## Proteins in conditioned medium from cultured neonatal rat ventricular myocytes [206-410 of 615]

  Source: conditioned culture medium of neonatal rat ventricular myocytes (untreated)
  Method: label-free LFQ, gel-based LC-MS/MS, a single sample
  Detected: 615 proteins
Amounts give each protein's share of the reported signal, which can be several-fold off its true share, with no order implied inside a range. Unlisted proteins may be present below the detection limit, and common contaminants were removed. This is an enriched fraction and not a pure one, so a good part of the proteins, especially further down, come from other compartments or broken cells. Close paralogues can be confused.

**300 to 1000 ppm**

| symbol | protein | usual location |
| --- | --- | --- |
| Ap2b1 | AP-2 complex subunit beta | cell membrane and membrane |
| Apex1 | DNA repair nuclease/redox regulator APEX1 | nucleus and nucleolus |
| Arpc1b | Actin-related protein 2/3 complex subunit 1B | cytoplasm and cytoskeleton |
| Arpc2 | Actin-related protein 2/3 complex subunit 2 | cytoplasm and cytoskeleton |
| Atic | Bifunctional purine biosynthesis protein ATIC | cytoplasm and cytosol |
| Ccl2 | C-C motif chemokine 2 | secreted |
| Cct6a | T-complex protein 1 subunit zeta |  |
| Cct7 | T-complex protein 1 subunit eta |  |
| Col12a1 | Collagen type XII alpha 1 chain |  |
| Col18a1 | Collagen type XVIII alpha 1 chain |  |
| Copa | Coatomer subunit alpha |  |
| Copg1 | Coatomer subunit gamma-1 | cytoplasm and cytosol |
| Coro1c | Coronin |  |
| Cse1l | Exportin-2 |  |
| Ctsa |  |  |
| Dpp7 | Dipeptidyl peptidase 2 | lysosome and cytoplasmic vesicle |
| Dpysl2 | Dihydropyrimidinase-related protein 2 | cytoplasm and cytosol |
| Eif2s3/Eif2s3y | Eukaryotic translation initiation factor 2 subunit 3, X-linked | cytoplasm and cytosol |
| Emilin1 | Elastin microfibril interfacer 1 |  |
| Glod4 | Glyoxalase domain-containing protein 4 | mitochondrion |
| Grn | Progranulin | secreted and lysosome |
| Gss | Glutathione synthetase |  |
| Hadh | Hydroxyacyl-coenzyme A dehydrogenase, mitochondrial | mitochondrion |
| Hmgb1 | High mobility group protein B1 | nucleus and cytoplasm |
| Hprt1 | Hypoxanthine-guanine phosphoribosyltransferase | cytoplasm |
| Htra1 | Serine protease HTRA1 | cell membrane and secreted |
| Idh1 | Isocitrate dehydrogenase [NADP] cytoplasmic | cytoplasm and cytosol |
| Ilf2 | Interleukin enhancer-binding factor 2 | nucleus and nucleolus |
| Kars1 | Lysine--tRNA ligase | cytoplasm and cytosol |
| Lap3 | Cytosol aminopeptidase | cytoplasm |
| Lgmn | Legumain | lysosome |
| Mif | Macrophage migration inhibitory factor | secreted and cytoplasm |
| Minpp1 | Multiple inositol polyphosphate phosphatase 1 | endoplasmic reticulum and secreted |
| Myh9 | Myosin-9 | cytoplasm and cytoskeleton |
| Nit2 | Omega-amidase NIT2 | cytoplasm |
| Nudc | Nuclear migration protein nudC | cytoplasm and cytoskeleton |
| Otub1 | Ubiquitin thioesterase OTUB1 | cytoplasm |
| Pfn1 | Profilin-1 | cytoplasm and cytoskeleton |
| Pgm2 | Phosphoglucomutase 2 |  |
| Plod2 | Procollagen-lysine,2-oxoglutarate 5-dioxygenase 2 | rough endoplasmic reticulum membrane |
| Pnp | Purine nucleoside phosphorylase | cytoplasm |
| Prmt1 | Protein arginine N-methyltransferase 1 | nucleus and nucleoplasm |
| Pros1 | Vitamin K-dependent protein S | secreted |
| Prpf19 | Pre-mRNA-processing factor 19 | nucleus and nucleoplasm |
| Psmb7 | Proteasome subunit beta type-7 | cytoplasm and nucleus |
| Psme1 | Proteasome activator complex subunit 1 |  |
| Rangap1 | RAN GTPase activating protein 1 |  |
| Rbbp4 | RB binding protein 4, chromatin remodeling factor like 1 |  |
| Rplp1 | Large ribosomal subunit protein P1 |  |
| Spp1 | Osteopontin | secreted |
| Thop1 | Thimet oligopeptidase | cytoplasm |
| Tubb5/Tubb2b/Tubb2a | Tubulin beta-5 chain | cytoplasm and cytoskeleton |
| Ywhab | 14-3-3 protein beta/alpha | cytoplasm and melanosome |

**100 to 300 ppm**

| symbol | description | usual location |
| --- | --- | --- |
| Aco1 | Cytoplasmic aconitate hydratase | cytoplasm and cytosol |
| Aco2 | Aconitate hydratase, mitochondrial | mitochondrion |
| Adss | Adenylosuccinate synthetase isozyme 2 |  |
| Ahcy | Adenosylhomocysteinase | cytoplasm and melanosome |
| Alad | Delta-aminolevulinic acid dehydratase | cytoplasm and cytosol |
| Anp32b | Acidic leucine-rich nuclear phosphoprotein 32 family member B | nucleus |
| Ap1g1 | AP-1 complex subunit gamma |  |
| Ap2m1 | AP-2 complex subunit mu | cell membrane and membrane |
| App | Amyloid-beta precursor protein | cell membrane and membrane |
| Aprt | Adenine phosphoribosyltransferase | cytoplasm |
| Arhgap1 | Rho GTPase activating protein 1 |  |
| Arpc3 | Actin-related protein 2/3 complex subunit 3 |  |
| B2m | Beta-2-microglobulin | secreted |
| C1qbp | Complement component 1 Q subcomponent-binding protein, mitochondrial | mitochondrion and nucleus |
| C1qtnf5 | Complement C1q tumor necrosis factor-related protein 5 | secreted |
| C2 | Complement C2 |  |
| Calm3/Calm2/Calm1 | Calmodulin-3 | cytoplasm and cytoskeleton |
| Capg | Macrophage-capping protein | nucleus and cytoplasm |
| Capza2 | F-actin-capping protein subunit alpha-2 |  |
| Cbr1 | Carbonyl reductase [NADPH] 1 | cytoplasm |
| Cct2 | T-complex protein 1 subunit beta | cytoplasm |
| Cct4 | T-complex protein 1 subunit delta | cytoplasm and melanosome |
| Cct5 | T-complex protein 1 subunit epsilon | cytoplasm and cytoskeleton |
| Cd81 | CD81 antigen | cell membrane and basolateral cell membrane |
| Cdh5 | Cadherin-5 |  |
| Cilp | Cartilage intermediate layer protein |  |
| Clic1 | Chloride intracellular channel protein 1 | nucleus and cytoplasm |
| Clic4 | Chloride intracellular channel protein 4 | cytoplasm and cytoskeleton |
| Col15a1 | Collagen alpha-1(XV) chain |  |
| Col4a2 | Collagen type IV alpha 2 chain |  |
| Copb2 | Coatomer subunit beta' | cytoplasm and cytosol |
| Cope | Coatomer subunit epsilon |  |
| Cops4 | COP9 signalosome complex subunit 4 | cytoplasm and nucleus |
| Cops6 | COP9 signalosome complex subunit 6 |  |
| Cs | Citrate synthase, mitochondrial | mitochondrion |
| Csf1 | Macrophage colony-stimulating factor 1 | cell membrane and secreted |
| Dcps | m7GpppX diphosphatase | cytoplasm and nucleus |
| Ddb1 | DNA damage-binding protein 1 | cytoplasm and nucleus |
| Ddx39b/Ddx39a | Spliceosome RNA helicase Ddx39b | nucleus and cytoplasm |
| Dpp3 | Dipeptidyl peptidase 3 | cytoplasm |
| Echs1 | Enoyl-CoA hydratase, mitochondrial | mitochondrion |
| Eci1 | Enoyl-CoA delta isomerase 1, mitochondrial | mitochondrion |
| Eif2a | Eukaryotic translation initiation factor 2A |  |
| Eif4a2 | Eukaryotic initiation factor 4A-II |  |
| Eif5a | Eukaryotic translation initiation factor 5A-1 | cytoplasm and nucleus |
| Eno2 | Gamma-enolase | cytoplasm and cell membrane |
| Eprs1 | Bifunctional glutamate/proline--tRNA ligase |  |
| Erh | Enhancer of rudimentary homolog |  |
| Etf1 | Eukaryotic peptide chain release factor subunit 1 | cytoplasm |
| Ext1 | Exostosin-1 |  |
| Ext2 | Exostosin glycosyltransferase 2 |  |
| Fbn1 | Fibrillin-1 |  |
| Fdps | Farnesyl pyrophosphate synthase | cytoplasm |
| Fh | Fumarate hydratase, mitochondrial | mitochondrion and cytoplasm |
| Fkbp10 | peptidylprolyl isomerase |  |
| Flnb | Filamin B |  |
| Flrt2 | Leucine-rich repeat transmembrane protein FLRT2 | cell membrane and endoplasmic reticulum |
| G3bp1 | Ras GTPase-activating protein-binding protein 1 |  |
| G6pc | Amine oxidase |  |
| Galns | N-acetylgalactosamine-6-sulfatase | lysosome |
| Gapdh | Glyceraldehyde-3-phosphate dehydrogenase | cytoplasm and cytosol |
| Gas6 | Growth arrest-specific protein 6 | secreted |
| Gda | Guanine deaminase |  |
| Gdi1 | Rab GDP dissociation inhibitor alpha | cytoplasm and Golgi |
| Glo1 | Lactoylglutathione lyase |  |
| Gsta3 | Glutathione S-transferase alpha-3 | cytoplasm |
| H1-4 | Histone H1.4 | nucleus and chromosome |
| Hmgb2 | High mobility group protein B2 | nucleus and chromosome |
| Hspd1 | 60 kDa heat shock protein, mitochondrial | mitochondrion |
| Hspg2 | Heparan sulfate proteoglycan 2 |  |
| Impa1 | Inositol monophosphatase 1 | cytoplasm |
| Lgals1 | Galectin-1 | secreted and extracellular space |
| Lmnb1 | Lamin-B1 | nucleus |
| Magohb | Mago homolog B, exon junction complex subunit |  |
| Map4 | Microtubule-associated protein 4 | cytoplasm and cytoskeleton |
| Mb | Myoglobin | cytoplasm and sarcoplasm |
| Mcam | Cell surface glycoprotein MUC18 | cell membrane and perikaryon |
| Me1 | NADP-dependent malic enzyme | cytoplasm |
| Mylk | Myosin light chain kinase, smooth muscle |  |
| Nap1l1 | Nucleosome assembly protein 1-like 1 | nucleus and melanosome |
| Niban2 | Protein Niban 2 | cytoplasm and cytosol |
| Npm1 | Nucleophosmin | nucleus and nucleolus |
| Nppa | Natriuretic peptides A | secreted and perikaryon |
| Nsfl1c | NSFL1 cofactor p47 | nucleus and Golgi |
| Nucb2 | Nucleobindin-2 | Golgi and endoplasmic reticulum |
| Oaf | Out at first protein homolog |  |
| Oat | Ornithine aminotransferase, mitochondrial | mitochondrion |
| Ogn | Mimecan |  |
| Pa2g4 | Proliferation-associated protein 2G4 | cytoplasm and nucleus |
| Park7 | Parkinson disease protein 7 homolog | cell membrane and cytoplasm |
| Pcna | Proliferating cell nuclear antigen | nucleus |
| Pepd | Xaa-Pro dipeptidase |  |
| Pgm3 | Phosphoacetylglucosamine mutase |  |
| Plec | Plectin | cytoplasm and cytoskeleton |
| Plod1 | Procollagen-lysine,2-oxoglutarate 5-dioxygenase 1 | rough endoplasmic reticulum membrane |
| Ppic | Peptidyl-prolyl cis-trans isomerase |  |
| Ppid | Peptidyl-prolyl cis-trans isomerase D | cytoplasm and nucleus |
| Ppp2r1a | Protein phosphatase 2 scaffold subunit A alpha |  |
| Ppp2r4 | Serine/threonine-protein phosphatase 2A activator |  |
| Prdx5 | Peroxiredoxin-5, mitochondrial | mitochondrion and cytoplasm |
| Psap | Prosaposin | lysosome and secreted |
| Psmd3 |  |  |
| Psph | Phosphoserine phosphatase | cytoplasm and cytosol |
| Ptk7 |  |  |
| Ptx3 | Pentraxin 3 |  |
| Q9JJ49 | Titin |  |
| Rars1 | Arginine--tRNA ligase, cytoplasmic | cytoplasm and cytosol |
| Rdx | Radixin |  |
| Rplp2 | Large ribosomal subunit protein P2 |  |
| Rps3 | Small ribosomal subunit protein uS3 | cytoplasm and nucleus |
| Rps9 | Small ribosomal subunit protein uS4 | cytoplasm and nucleus |
| Rsu1 | Ras suppressor protein 1 |  |
| Sars1 | Serine--tRNA ligase, cytoplasmic | cytoplasm and nucleus |
| Sema3c | Semaphorin-3C |  |
| Serpinb6 |  |  |
| Serpinb9 |  |  |
| Snrpd2 | Small nuclear ribonucleoprotein Sm D2 |  |
| Sparcl1 | SPARC-like protein 1 | secreted and extracellular space |
| Spon1 | Spondin-1 | secreted and extracellular space |
| Tagln | Transgelin | cytoplasm |
| Tagln2 | Transgelin-2 |  |
| Tcp1 | T-complex protein 1 subunit alpha | cytoplasm and cytosol |
| Tgfbi | Transforming growth factor-beta-induced protein ig-h3 |  |
| Tln1 | Talin 1 |  |
| Tpm2 | Tropomyosin beta chain | cytoplasm and cytoskeleton |
| Tpt1 | Translationally-controlled tumor protein | cytoplasm |
| Tsn | Translin |  |
| Tuba1b/Tuba4a | Tubulin alpha-1B chain | cytoplasm and cytoskeleton |
| Txndc5 | Thioredoxin domain-containing protein 5 |  |
| Txnl1 | Thioredoxin-like protein 1 | cytoplasm and nucleus |
| Uba1 | Ubiquitin-like modifier-activating enzyme 1 | cytoplasm and mitochondrion |
| Uba52/Rps27a/Ubb/… | Ubiquitin-ribosomal protein eL40 fusion protein | cytoplasm and nucleus |
| Uso1 | General vesicular transport factor p115 | cytoplasm and cytosol |
| Usp5 | Ubiquitin carboxyl-terminal hydrolase |  |
| Vps35 | Vacuolar protein sorting-associated protein 35 |  |
| Vwa5a | von Willebrand factor A domain-containing protein 5A |  |
| Xpnpep1 | Xaa-Pro aminopeptidase 1 | cytoplasm |
| Xpo1 | Exportin-1 | cytoplasm and nucleus |
| Ybx1 | Y-box-binding protein 1 | cytoplasm and nucleus |

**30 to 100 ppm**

| symbol | description | usual location |
| --- | --- | --- |
| Arcn1 | Coatomer subunit delta | cytoplasm and Golgi |
| Ckb | Creatine kinase B-type | cytoplasm and cytosol |
| Fth1 | Ferritin heavy chain | cytoplasm and lysosome |
| Gstm4/Gstm7/Gstm2 | Glutathione S-transferase Mu 4 | cytoplasm |
| Igf2r | Cation-independent mannose-6-phosphate receptor |  |
| Naga | Alpha-N-acetylgalactosaminidase | lysosome |
| Prdx3 | Thioredoxin-dependent peroxide reductase, mitochondrial | mitochondrion and cytoplasm |
| Q63580 | Titin |  |
| S100a4 | Protein S100-A4 | secreted and nucleus |
| Sephs1 | Selenide, water dikinase 1 |  |
| Spon2 | Spondin-2 | secreted and extracellular space |
| Usp14 | Ubiquitin carboxyl-terminal hydrolase |  |
| Vps26a | Vacuolar protein sorting-associated protein 26A | cytoplasm and endosome membrane |